MFGE8 Uncharacterized protein in Gallus gallus [E1C0K5]

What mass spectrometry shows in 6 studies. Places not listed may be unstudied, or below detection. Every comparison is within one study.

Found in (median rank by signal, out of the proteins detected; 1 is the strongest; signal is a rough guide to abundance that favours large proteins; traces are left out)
- embryonic fibroblasts	no. 870 of 2300 (1 study)
- midbrain	no. 2800 of 5800 (1 study)
- chondrogenic micromass culture	no. 3600 of 5900 (1 study)
- DT40 cells	no. 3800 of 6100 (1 study)

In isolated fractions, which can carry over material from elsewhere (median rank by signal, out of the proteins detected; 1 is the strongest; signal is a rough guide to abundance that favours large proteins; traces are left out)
- egg yolk, extracellular vesicles	no. 57 of 490 (1 study)

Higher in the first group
- day 15 vs day 1 of chondrogenic culture [chondrogenic micromass cultures from chicken embryonic limb bud chondroprogenitor cells]: 1.7× (n=3)
- day 6 vs day 1 of chondrogenic culture [chondrogenic micromass cultures from chicken embryonic limb bud chondroprogenitor cells]: 1.7× (n=3)

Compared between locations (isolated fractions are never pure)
- migrasomes (trypsin) vs cell body [Gallus gallus embryo cells]: 1.9× higher (n=2)